**fadA (Putative acyltransferase Rv0859), Mycobacterium tuberculosis [O53871]**

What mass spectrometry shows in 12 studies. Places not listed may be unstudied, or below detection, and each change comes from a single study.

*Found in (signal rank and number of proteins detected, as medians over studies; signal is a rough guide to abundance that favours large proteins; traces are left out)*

cultured cells; #110 of 2000 (11 studies, middle half 76 to 130)

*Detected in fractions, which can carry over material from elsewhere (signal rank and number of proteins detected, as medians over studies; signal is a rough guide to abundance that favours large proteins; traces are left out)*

cultured cells, culture medium; #70 of 780 (1 study)

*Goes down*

acid stress pH 4.5 vs pH 6.5, in culture filtrate of Mycobacterium tuberculosis clinical isolate S169 cultures: 6.5x (n=3)